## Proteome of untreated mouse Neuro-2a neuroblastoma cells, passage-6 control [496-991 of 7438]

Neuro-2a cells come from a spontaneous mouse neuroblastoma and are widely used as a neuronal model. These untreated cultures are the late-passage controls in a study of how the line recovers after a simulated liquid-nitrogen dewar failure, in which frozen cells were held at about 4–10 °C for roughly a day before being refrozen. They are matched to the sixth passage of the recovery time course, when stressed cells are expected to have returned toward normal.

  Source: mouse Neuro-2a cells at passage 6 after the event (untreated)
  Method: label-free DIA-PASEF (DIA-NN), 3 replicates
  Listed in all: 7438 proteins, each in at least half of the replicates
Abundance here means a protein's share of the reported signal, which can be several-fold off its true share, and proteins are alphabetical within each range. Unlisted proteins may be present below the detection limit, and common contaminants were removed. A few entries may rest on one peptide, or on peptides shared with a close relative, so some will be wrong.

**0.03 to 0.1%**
  Aars1, Alanine--tRNA ligase, cytoplasmic
  Actl6a, Actin-like protein 6A
  Actn1, Alpha-actinin-1
  Ahctf1, Protein ELYS
  Ahnak, AHNAK nucleoprotein (desmoyokin)
  Ak1, Adenylate kinase isoenzyme 1
  Akap12, A-kinase anchor protein 12
  Akr1b1, Aldo-keto reductase family 1 member B1
  Aldh2/Aldh1a2, Aldehyde dehydrogenase, mitochondrial
  Ap1b1/Ap2b1, AP-1 complex subunit beta-1
  Apex1, DNA repair nuclease/redox regulator APEX1
  Api5, Apoptosis inhibitor 5
  Apoo, MICOS complex subunit Mic26
  Arf1/Arf3, ADP-ribosylation factor 1
  Arf2, ADP-ribosylation factor 2
  Arglu1, Arginine and glutamate-rich protein 1
  Arl6ip5, PRA1 family protein 3
  Asns, Asparagine synthetase [glutamine-hydrolyzing]
  Asz1, Ankyrin repeat, SAM and basic leucine zipper domain-containing protein 1
  Atad3a, ATPase family AAA domain-containing protein 3A
  Atox1, Copper transport protein ATOX1
  Atp5mg, ATP synthase F(0) complex subunit g, mitochondrial
  Atp5mj, ATP synthase F(0) complex subunit j, mitochondrial
  Atp6v1b2, V-type proton ATPase subunit B, brain isoform
  Atp6v1g1, V-type proton ATPase subunit G 1
  Btf3, Transcription factor BTF3
  Cacybp, Calcyclin-binding protein
  Cadm1, Cell adhesion molecule 1
  Ccdc47, PAT complex subunit CCDC47
  Cct5, T-complex protein 1 subunit epsilon
  Cdv3, Protein CDV3
  Cenpv, Centromere protein V
  Clic1, Chloride intracellular channel protein 1
  Clint1, Clathrin interactor 1
  Clta, Clathrin light chain A
  Coa3, Cytochrome c oxidase assembly factor 3 homolog, mitochondrial
  Coq9, Ubiquinone biosynthesis protein COQ9, mitochondrial
  Cotl1, Coactosin-like protein
  Cox17, Cytochrome c oxidase copper chaperone
  Crip2, Cysteine-rich protein 2
  Csnk2a1, Casein kinase II subunit alpha
  Cstb, Cystatin-B
  Cttn, Src substrate cortactin
  Cycs, Cytochrome c, somatic
  D1Pas1/Ddx3x/Ddx3y, Putative ATP-dependent RNA helicase Pl10
  Dbn1, Drebrin
  Ddx39a, ATP-dependent RNA helicase DDX39A
  Ddx46, Probable ATP-dependent RNA helicase DDX46
  Disp1, Protein dispatched homolog 1
  Dnajc7, DnaJ homolog subfamily C member 7
  Dpysl3, Dihydropyrimidinase-related protein 3
  Ebna1bp2, Probable rRNA-processing protein EBP2
  Eif1/Eif1b, Eukaryotic translation initiation factor 1
  Eif3b, Eukaryotic translation initiation factor 3 subunit B
  Emd, Emerin
  Epb41l2, Band 4.1-like protein 2
  Fabp5, Fatty acid-binding protein 5
  Fam162a, Protein FAM162A
  Fkbp3, Peptidyl-prolyl cis-trans isomerase FKBP3
  Fxr1, RNA-binding protein FXR1
  Gaa, Lysosomal alpha-glucosidase
  Gfm1, Elongation factor G, mitochondrial
  Glud1, Glutamate dehydrogenase 1, mitochondrial
  Gpi, Glucose-6-phosphate isomerase
  Gspt1, Eukaryotic peptide chain release factor GTP-binding subunit ERF3A
  H2aj/H2ac21/H2ac20/…, Histone H2A.J
  Hadha, Trifunctional enzyme subunit alpha, mitochondrial
  Hdgf, Hepatoma-derived growth factor
  Hnrnph3, Heterogeneous nuclear ribonucleoprotein H3
  Hnrnpl, Heterogeneous nuclear ribonucleoprotein L
  Hspa1a/Hspa1b/Hspa1l, Heat shock 70 kDa protein 1A
  Hspb8, Heat shock protein beta-8
  Ier3ip1, Immediate early response 3-interacting protein 1
  Ilf3/Strbp, Interleukin enhancer-binding factor 3
  Jpt1, Jupiter microtubule associated homolog 1
  Lamtor1, Ragulator complex protein LAMTOR1
  Lap3, Cytosol aminopeptidase
  Lbr, Delta(14)-sterol reductase LBR
  Letm1, Mitochondrial proton/calcium exchanger protein
  Lmnb2, Lamin-B2
  M6pr, Cation-dependent mannose-6-phosphate receptor
  Macroh2a1, Core histone macro-H2A.1
  Magohb/Magoh, Protein mago nashi homolog 2
  Mest, Mesoderm-specific transcript protein
  Micall2, MICAL-like protein 2
  Micos13, MICOS complex subunit MIC13
  Msn/Rdx/Ezr, Moesin
  Ncln, BOS complex subunit NCLN
  Ndufa2, NADH dehydrogenase [ubiquinone] 1 alpha subcomplex subunit 2
  Ndufa9, NADH dehydrogenase [ubiquinone] 1 alpha subcomplex subunit 9, mitochondrial
  Ndufab1, Acyl carrier protein, mitochondrial
  Ndufb5, NADH dehydrogenase [ubiquinone] 1 beta subcomplex subunit 5, mitochondrial
  Nes, Nestin
  Nomo1, BOS complex subunit NOMO1
  Nop16, Nucleolar protein 16
  Nptn, Neuroplastin
  Nsf, Vesicle-fusing ATPase
  Nup93, Nuclear pore complex protein Nup93
  Ociad1, OCIA domain-containing protein 1
  Palm, Paralemmin-1
  Pam16, Mitochondrial import inner membrane translocase subunit TIM16
  Parn, Poly(A)-specific ribonuclease PARN
  Pck2, Phosphoenolpyruvate carboxykinase [GTP], mitochondrial
  Pdcd5, Programmed cell death protein 5
  Pex14, Peroxisomal membrane protein PEX14
  Pgrmc1, Membrane-associated progesterone receptor component 1
  Phf5a, PHD finger-like domain-containing protein 5A
  Plod3, Multifunctional procollagen lysine hydroxylase and glycosyltransferase LH3
  Pmpcb, Mitochondrial-processing peptidase subunit beta
  Pnn, Pinin
  Ppp1cc/Ppp1cb/Ppp1ca, Serine/threonine-protein phosphatase PP1-gamma catalytic subunit
  Prep, Prolyl endopeptidase
  Prpf40a, Pre-mRNA-processing factor 40 homolog A
  Prpf8, Pre-mRNA-processing-splicing factor 8
  Psat1, Phosphoserine aminotransferase
  Psma3, Proteasome subunit alpha type-3
  Psma7, Proteasome subunit alpha type-7
  Psmb1, Proteasome subunit beta type-1
  Psmb6, Proteasome subunit beta type-6
  Ptgs1, Prostaglandin G/H synthase 1
  Rab14, Ras-related protein Rab-14
  Rab6a/Rab6b, Ras-related protein Rab-6A
  Rab9a, Ras-related protein Rab-9A
  Rbm14, RNA-binding protein 14
  Rcc2, Protein RCC2
  Rpl13a, Large ribosomal subunit protein uL13
  Rpl23, Large ribosomal subunit protein uL14
  Rpl24, Large ribosomal subunit protein eL24
  Rpl28, Large ribosomal subunit protein eL28
  Rpl30, Large ribosomal subunit protein eL30
  Rpl35, Large ribosomal subunit protein uL29
  Rps17, Small ribosomal subunit protein eS17
  Rps2, Small ribosomal subunit protein uS5
  Rps27/Rps27l, Small ribosomal subunit protein eS27
  Rps28, Small ribosomal subunit protein eS28
  Rps7, Small ribosomal subunit protein eS7
  Rrbp1, Ribosome-binding protein 1
  Rrp9, U3 small nucleolar RNA-interacting protein 2
  Rrs1, Ribosome biogenesis regulatory protein homolog
  Ruvbl1, RuvB-like 1
  Sap18, Histone deacetylase complex subunit SAP18
  Sars1, Serine--tRNA ligase, cytoplasmic
  Sccpdh, Saccharopine dehydrogenase-like oxidoreductase
  Sdf2l1, Stromal cell-derived factor 2-like protein 1
  Sec63, Translocation protein SEC63 homolog
  Sf3a1, Splicing factor 3A subunit 1
  Sf3a3, Splicing factor 3A subunit 3
  Sf3b1, Splicing factor 3B subunit 1
  Sf3b2, Splicing factor 3B subunit 2
  Sf3b3, Splicing factor 3B subunit 3
  Sfxn1, Sideroflexin-1
  Slc1a5, Amino acid transporter
  Slc25a12, Electrogenic aspartate/glutamate antiporter SLC25A12, mitochondrial
  Slc7a5, Large neutral amino acids transporter small subunit 1
  Slirp, SRA stem-loop-interacting RNA-binding protein, mitochondrial
  Smarcc1, SWI/SNF complex subunit SMARCC1
  Smc1a, Structural maintenance of chromosomes protein 1A
  Sncb, Beta-synuclein
  Sncg, Gamma-synuclein
  Snrnp200, U5 small nuclear ribonucleoprotein 200 kDa helicase
  Snrpb, Small nuclear ribonucleoprotein-associated protein B
  Snrpb2, U2 small nuclear ribonucleoprotein B''
  Snrpd2, Small nuclear ribonucleoprotein Sm D2
  Spcs2, Signal peptidase complex subunit 2
  Srprb, Signal recognition particle receptor subunit beta
  Srrm1, Serine/arginine repetitive matrix protein 1
  Ssb, Lupus La protein homolog
  Ssr4, Translocon-associated protein subunit delta
  Stau2, Double-stranded RNA-binding protein Staufen homolog 2
  Stoml2, Stomatin-like protein 2, mitochondrial
  Stt3a, Dolichyl-diphosphooligosaccharide--protein glycosyltransferase subunit STT3A
  Stx12, Syntaxin-12
  Suclg1, Succinate--CoA ligase [ADP/GDP-forming] subunit alpha, mitochondrial
  Sumo1, Small ubiquitin-related modifier 1
  Tcp1, T-complex protein 1 subunit alpha
  Tesc, Calcineurin B homologous protein 3
  Tfam, Transcription factor A, mitochondrial
  Thrap3, Thyroid hormone receptor-associated protein 3
  Timm8a1, Mitochondrial import inner membrane translocase subunit Tim8 A
  Tmed2, Transmembrane emp24 domain-containing protein 2
  Tmed7, Transmembrane p24-trafficking protein 7
  Tmx3, Protein disulfide-isomerase TMX3
  Tpm3/Tpm1, Tropomyosin alpha-3 chain
  Tpr, Nucleoprotein TPR
  Tra2a, Transformer-2 protein homolog alpha
  Tsfm, Elongation factor Ts, mitochondrial
  Ube2v2/Ube2v1, Ubiquitin-conjugating enzyme E2 variant 2
  Uqcc2, Ubiquinol-cytochrome c reductase complex assembly factor 2
  Vars1, Valine--tRNA ligase
  Ywhae, 14-3-3 protein epsilon
  Ywhah, 14-3-3 protein eta
  Znf326, DBIRD complex subunit ZNF326
  Znf592, Zinc finger protein 592

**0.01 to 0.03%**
  Acadm, Medium-chain specific acyl-CoA dehydrogenase, mitochondrial
  Acadvl, Very long-chain specific acyl-CoA dehydrogenase, mitochondrial
  Acin1, Apoptotic chromatin condensation inducer in the nucleus
  Acot10/Acot9, Acyl-coenzyme A thioesterase 10, mitochondrial
  Acsl4, Long-chain-fatty-acid--CoA ligase 4
  Actbl2, Beta-actin-like protein 2
  Actr3, Actin-related protein 3
  Add1, Alpha-adducin
  Ahcy, Adenosylhomocysteinase
  Ahsa1, Activator of 90 kDa heat shock protein ATPase homolog 1
  Aimp1, Aminoacyl tRNA synthase complex-interacting multifunctional protein 1
  Akap8l, A-kinase anchor protein 8-like
  Aldh1b1, Aldehyde dehydrogenase X, mitochondrial
  Aldh9a1, 4-trimethylaminobutyraldehyde dehydrogenase
  Ank3, Ankyrin-3
  Anp32e, Acidic leucine-rich nuclear phosphoprotein 32 family member E
  Anxa2, Annexin A2
  Anxa5, Annexin A5
  Anxa6, Annexin A6
  Ap2a2, AP-2 complex subunit alpha-2
  Ap2m1, AP-2 complex subunit mu
  Arf4, ADP-ribosylation factor 4
  Arl8b/Arl8a, ADP-ribosylation factor-like protein 8B
  Arpc3, Actin-related protein 2/3 complex subunit 3
  Arpc5, Actin-related protein 2/3 complex subunit 5
  Atic, Bifunctional purine biosynthesis protein ATIC
  Atl2, Atlastin-2
  Atp4a, Potassium-transporting ATPase alpha chain 1
  Atp6ap2, Renin receptor
  Atp6v0a1, V-type proton ATPase 116 kDa subunit a 1
  Atp6v1a, V-type proton ATPase catalytic subunit A
  Atp6v1f, V-type proton ATPase subunit F
  Atxn2l, Ataxin-2-like protein
  Bag3, BAG family molecular chaperone regulator 3
  Baz1b, Tyrosine-protein kinase BAZ1B
  Bri3bp, BRI3-binding protein
  Ccar1, Cell division cycle and apoptosis regulator protein 1
  Ccdc124, Coiled-coil domain-containing protein 124
  Ccdc150, Coiled-coil domain-containing protein 150
  Cd47, Integrin-associated protein
  Cdc5l, Cell division cycle 5-like protein
  Ciapin1, Anamorsin
  Cisd2, CDGSH iron-sulfur domain-containing protein 2
  Clns1a, Methylosome subunit pICln
  Clpp, ATP-dependent Clp protease proteolytic subunit, mitochondrial
  Clpx, ATP-dependent clpX-like chaperone, mitochondrial
  Cltb, Clathrin light chain B
  Cnn3, Calponin-3
  Cox7a2l, Cytochrome c oxidase subunit 7A2-like, mitochondrial
  Cpeb2, Cytoplasmic polyadenylation element-binding protein 2
  Creld2, Protein disulfide isomerase Creld2
  Crmp1, Dihydropyrimidinase-related protein 1
  D8Ertd738e, Leydig cell tumor 10 kDa protein homolog
  Dad1, Dolichyl-diphosphooligosaccharide--protein glycosyltransferase subunit DAD1
  Dazap1, DAZ-associated protein 1
  Ddah1, N(G),N(G)-dimethylarginine dimethylaminohydrolase 1
  Ddx18, ATP-dependent RNA helicase DDX18
  Dek, Protein DEK
  Dhx15, ATP-dependent RNA helicase DHX15
  Dnajb1, DnaJ homolog subfamily B member 1
  Dnajb12, DnaJ homolog subfamily B member 12
  Dnajc15, DnaJ homolog subfamily C member 15
  Dnajc8, DnaJ homolog subfamily C member 8
  Dpysl2, Dihydropyrimidinase-related protein 2
  Ech1, Delta(3,5)-Delta(2,4)-dienoyl-CoA isomerase, mitochondrial
  Eef1a2, Elongation factor 1-alpha 2
  Eftud2, 116 kDa U5 small nuclear ribonucleoprotein component
  Eif2s2, Eukaryotic translation initiation factor 2 subunit 2
  Eif3c, Eukaryotic translation initiation factor 3 subunit C
  Eif3f, Eukaryotic translation initiation factor 3 subunit F
  Eif3g, Eukaryotic translation initiation factor 3 subunit G
  Eif3h, Eukaryotic translation initiation factor 3 subunit H
  Eif3i, Eukaryotic translation initiation factor 3 subunit I
  Eif3j1/Eif3j2, Eukaryotic translation initiation factor 3 subunit J-A
  Eif4b, Eukaryotic translation initiation factor 4B
  Eif4e, Eukaryotic translation initiation factor 4E
  Eloc, Elongin-C
  Emc2, ER membrane protein complex subunit 2
  Enpp1, Ectonucleotide pyrophosphatase/phosphodiesterase family member 1
  Eprs1, Bifunctional glutamate/proline--tRNA ligase
  Erlin2, Erlin-2
  Ermp1, Endoplasmic reticulum metallopeptidase 1
  Erp44, Endoplasmic reticulum resident protein 44
  Esyt1, Extended synaptotagmin-1
  Faf2, FAS-associated factor 2
  Fam136a, Protein FAM136A
  Fam50b/Fam50a, Protein FAM50B
  Far1, Fatty acyl-CoA reductase 1
  Fbxo30, F-box only protein 30
  Fip1l1, Pre-mRNA 3'-end-processing factor FIP1
  G6pdx, Glucose-6-phosphate 1-dehydrogenase X
  Gadd45gip1, Large ribosomal subunit protein mL64
  Gdpd1, Lysophospholipase D GDPD1
  Get3, ATPase GET3
  Glrx3, Glutaredoxin-3
  Gls, Glutaminase kidney isoform, mitochondrial
  Gnai2, Guanine nucleotide-binding protein G(i) subunit alpha-2
  Gnao1, Guanine nucleotide-binding protein G(o) subunit alpha
  Gng2, Guanine nucleotide-binding protein G(I)/G(S)/G(O) subunit gamma-2
  Golga5, Golgin subfamily A member 5
  Golm2, Protein GOLM2
  Grsf1, G-rich sequence factor 1
  Gstm1, Glutathione S-transferase Mu 1
  Gtpbp4, GTP-binding protein 4
  H1f10, H1 histone family, member X
  Hars1/Hars2, Histidine--tRNA ligase, cytoplasmic
  Hdac1, Histone deacetylase 1
  Hdgfl3, Hepatoma-derived growth factor-related protein 3
  Hebp1, Heme-binding protein 1
  Hibadh, 3-hydroxyisobutyrate dehydrogenase, mitochondrial
  Hk2/Hkdc1, Hexokinase-2
  Hmox2, Heme oxygenase 2
  Hnrnph2, Heterogeneous nuclear ribonucleoprotein H2
  Hnrnpul2, Heterogeneous nuclear ribonucleoprotein U-like protein 2
  Hsd17b4, Peroxisomal multifunctional enzyme type 2
  Idh3b, Isocitrate dehydrogenase
  Ik, Protein Red
  Ilf2, Interleukin enhancer-binding factor 2
  Ipo5, Importin-5
  Kars1, Lysine--tRNA ligase
  Kifc1, Kinesin-like protein KIFC1
  Kpna3/Kpna4, Importin subunit alpha-4
  Kras, GTPase KRas
  Ktn1, Kinectin
  Lima1, LIM domain and actin-binding protein 1
  Lin28a, Protein lin-28 homolog A
  Lin7c, Protein lin-7 homolog C
  Lnpk, Endoplasmic reticulum junction formation protein lunapark
  Lsm3, U6 snRNA-associated Sm-like protein LSm3
  Lsm6, U6 snRNA-associated Sm-like protein LSm6
  Lsm7, U6 snRNA-associated Sm-like protein LSm7
  Lsm8, U6 snRNA-associated Sm-like protein LSm8
  Luzp4, Leucine zipper protein 4
  Maco1, Macoilin
  Magea13, MAGE family member A13
  Man2a1, Alpha-mannosidase 2
  Map1a, Microtubule-associated protein 1A
  Mcm3, DNA replication licensing factor MCM3
  Mcm4, DNA replication licensing factor MCM4
  Mcm7, DNA replication licensing factor MCM7
  Mfap1a/Mfap1b, Microfibrillar-associated protein 1A
  Mki67, Proliferation marker protein Ki-67
  Mpst, 3-mercaptopyruvate sulfurtransferase
  Mrpl41, Large ribosomal subunit protein mL41
  Mrpl53, Large ribosomal subunit protein mL53
  Mrpl58, Large ribosomal subunit protein mL62
  Mrps22, Small ribosomal subunit protein mS22
  Mrps23, Small ribosomal subunit protein mS23
  Mrps27, Small ribosomal subunit protein mS27
  Mrps28, Small ribosomal subunit protein bS1m
  Mtpn, Myotrophin
  Mtres1, Mitochondrial transcription rescue factor 1
  Mtx2, Metaxin-2
  Mxra7, Matrix-remodeling-associated protein 7
  Napa, Alpha-soluble NSF attachment protein
  Nars1, Asparagine--tRNA ligase, cytoplasmic
  Ncstn, Nicastrin
  Ndst2, Bifunctional heparan sulfate N-deacetylase/N-sulfotransferase 2
  Ndufa10, NADH dehydrogenase [ubiquinone] 1 alpha subcomplex subunit 10, mitochondrial
  Ndufb10, NADH dehydrogenase [ubiquinone] 1 beta subcomplex subunit 10
  Ndufs2, NADH dehydrogenase [ubiquinone] iron-sulfur protein 2, mitochondrial
  Ndufs6, NADH dehydrogenase [ubiquinone] iron-sulfur protein 6, mitochondrial
  Ndufv2, NADH dehydrogenase [ubiquinone] flavoprotein 2, mitochondrial
  Nenf, Neudesin
  Nfu1, NFU1 iron-sulfur cluster scaffold homolog, mitochondrial
  Nif3l1, NIF3-like protein 1
  Nifk, MKI67 FHA domain-interacting nucleolar phosphoprotein
  Nop2, Probable 28S rRNA (cytosine-C(5))-methyltransferase
  Nop58, Nucleolar protein 58
  Npc2, NPC intracellular cholesterol transporter 2
  Nsfl1c, NSFL1 cofactor p47
  Nsun2, RNA cytosine C(5)-methyltransferase NSUN2
  Nucb2, Nucleobindin-2
  Nup153, Nuclear pore complex protein Nup153
  Nup155, Nuclear pore complex protein Nup155
  Nup205, Nucleoporin 205
  Nup210, Nuclear pore membrane glycoprotein 210
  Nup35, Nucleoporin NUP35
  Nup50, Nuclear pore complex protein Nup50
  Nup98, Nuclear pore complex protein Nup98-Nup96
  Ola1, Obg-like ATPase 1
  Pafah1b1, Platelet-activating factor acetylhydrolase IB subunit beta
  Paics, Bifunctional phosphoribosylaminoimidazole carboxylase/phosphoribosylaminoimidazole succinocarboxamide synthetase
  Parp1, Poly [ADP-ribose] polymerase
  Pcmt1, Protein-L-isoaspartate(D-aspartate) O-methyltransferase
  Pdcd11, Protein RRP5 homolog
  Pdcd6ip, Programmed cell death 6-interacting protein
  Pdhx, Pyruvate dehydrogenase protein X component, mitochondrial
  Pfdn1, Prefoldin subunit 1
  Pfdn2, Prefoldin subunit 2
  Pfdn6, Prefoldin subunit 6
  Pgrmc2, Membrane-associated progesterone receptor component 2
  Phox2b/Rax/Arx/…, Paired mesoderm homeobox protein 2B
  Pld3, 5'-3' exonuclease PLD3
  Plin3, Perilipin-3
  Plod1, Procollagen-lysine,2-oxoglutarate 5-dioxygenase 1
  Plrg1, Pleiotropic regulator 1
  Pmpca, Mitochondrial-processing peptidase subunit alpha
  Pom121, Nuclear envelope pore membrane protein POM 121
  Ppa2, Inorganic pyrophosphatase 2, mitochondrial
  Ppih, Peptidyl-prolyl cis-trans isomerase H
  Ppp2r1a, Serine/threonine-protein phosphatase 2A 65 kDa regulatory subunit A alpha isoform
  Praf2, PRA1 family protein 2
  Prdx5, Peroxiredoxin-5, mitochondrial
  Prpf6, Pre-mRNA-processing factor 6
  Prph, Peripherin
  Psap, Prosaposin
  Psma4, Proteasome subunit alpha type-4
  Psma6, Proteasome subunit alpha type-6
  Psmd2, 26S proteasome non-ATPase regulatory subunit 2
  Psmd4, 26S proteasome non-ATPase regulatory subunit 4
  Psmd7, 26S proteasome non-ATPase regulatory subunit 7
  Psme1/Psme2, Proteasome activator complex subunit 1
  Pspc1, Paraspeckle component 1
  Ptbp2, Polypyrimidine tract-binding protein 2
  Ptrh2, Peptidyl-tRNA hydrolase 2, mitochondrial
  Puf60, Poly(U)-binding-splicing factor PUF60
  Pycr2, Pyrroline-5-carboxylate reductase 2
  Rabl6, Rab-like protein 6
  Rad23b, UV excision repair protein RAD23 homolog B
  Ranbp2, E3 SUMO-protein ligase RanBP2
  Rbm15, RNA-binding protein 15
  Rbm25, RNA-binding protein 25
  Rbm39, RNA-binding protein 39
  Rbmxl1, RNA binding motif protein, X-linked-like-1
  Rcn1, Reticulocalbin-1
  Rcn2, Reticulocalbin-2
  Rcn3, Reticulocalbin-3
  Rdh11, Retinol dehydrogenase 11
  Rnps1, RNA-binding protein with serine-rich domain 1
  Rpf2, Ribosome production factor 2 homolog
  Rpl18a, Large ribosomal subunit protein eL20
  Rps15, Small ribosomal subunit protein uS19
  Rrp15, RRP15-like protein
  Rrp8, Ribosomal RNA-processing protein 8
  Rtcb, RNA-splicing ligase RtcB homolog
  RTRAF, RNA transcription, translation and transport factor protein
  Safb, Scaffold attachment factor B1
  Saraf, Store-operated calcium entry-associated regulatory factor
  Scaf11, SR-related CTD-associated factor 11
  Scp2, Sterol carrier protein 2
  Sec61a1/Sec61a2, Protein transport protein Sec61 subunit alpha isoform 1
  Sec61g, Protein transport protein Sec61 subunit gamma
  Sec62, Translocation protein SEC62
  Septin7/Septin10/Septin14, Septin-7
  Septin9, Septin-9
  Sf3a2, Splicing factor 3A subunit 2
  Sf3b4, Splicing factor 3B subunit 4
  Sf3b5, Splicing factor 3B subunit 5
  Sgta, Small glutamine-rich tetratricopeptide repeat-containing protein alpha
  Slc25a1, Tricarboxylate transport protein, mitochondrial
  Slc25a11, Mitochondrial 2-oxoglutarate/malate carrier protein
  Slc25a24, Mitochondrial adenyl nucleotide antiporter SLC25A24
  Slc2a3, Solute carrier family 2, facilitated glucose transporter member 3
  Slc7a14, Solute carrier family 7 member 14
  Smarce1, SWI/SNF-related matrix-associated actin-dependent regulator of chromatin subfamily E member 1
  Smc3, Structural maintenance of chromosomes protein 3
  Smchd1, Structural maintenance of chromosomes flexible hinge domain-containing protein 1
  Snap23, Synaptosomal-associated protein 23
  Snrpf, Small nuclear ribonucleoprotein F
  Snx3, Sorting nexin-3
  Srp54, Signal recognition particle subunit SRP54
  Srpra, Signal recognition particle receptor subunit alpha
  Srrm2, Serine/arginine repetitive matrix protein 2
  Srrt, Serrate RNA effector molecule homolog
  Srsf10, Serine/arginine-rich splicing factor 10
  Stau1, Double-stranded RNA-binding protein Staufen homolog 1
  Sucla2, Succinate--CoA ligase [ADP-forming] subunit beta, mitochondrial
  Tcea1, Transcription elongation factor A protein 1
  Tdrkh, Tudor and KH domain-containing protein
  Thop1, Thimet oligopeptidase
  Timeless, Protein timeless homolog
  Timm44, Mitochondrial import inner membrane translocase subunit TIM44
  Tkt, Transketolase
  Tmem109, Voltage-gated monoatomic cation channel TMEM109
  Tmpo, Lamina-associated polypeptide 2, isoforms alpha/zeta
  Tomm20, Mitochondrial import receptor subunit TOM20 homolog
  Tomm22, Mitochondrial import receptor subunit TOM22 homolog
  Tp53bp1, TP53-binding protein 1
  Tpm1, Tropomyosin alpha-1 chain
  Trnt1, CCA tRNA nucleotidyltransferase 1, mitochondrial
  Tubb2b/Tubb2a, Tubulin beta-2B chain
  Uba1, Ubiquitin-like modifier-activating enzyme 1
  Ubap2l, Ubiquitin-associated protein 2-like
  Ube2d2/Ube2d2b/Ube2d3, Ubiquitin-conjugating enzyme E2 D2
  Ubqln2, Ubiquilin-2
  Ubxn2b, UBX domain-containing protein 2B
  Uchl5, Ubiquitin carboxyl-terminal hydrolase isozyme L5
  Utp18, U3 small nucleolar RNA-associated protein 18 homolog
  Utp4, U3 small nucleolar RNA-associated protein 4 homolog
  Vat1l, Synaptic vesicle membrane protein VAT-1 homolog-like
  Vbp1, Prefoldin subunit 3
  Vrk1, Serine/threonine-protein kinase VRK1
  Wdr1, WD repeat-containing protein 1
  Wdr12, Ribosome biogenesis protein WDR12
  Yars1, Tyrosine--tRNA ligase, cytoplasmic
  Yme1l1, ATP-dependent zinc metalloprotease YME1L1
  Ythdf3/Ythdf1, YTH domain-containing family protein 3
  Zmpste24, CAAX prenyl protease 1 homolog
  Znf207, BUB3-interacting and GLEBS motif-containing protein ZNF207
  Znf593, Zinc finger protein 593
  Znf655, Zinc finger protein 655
  Zscan25, Zinc finger and SCAN domain-containing 25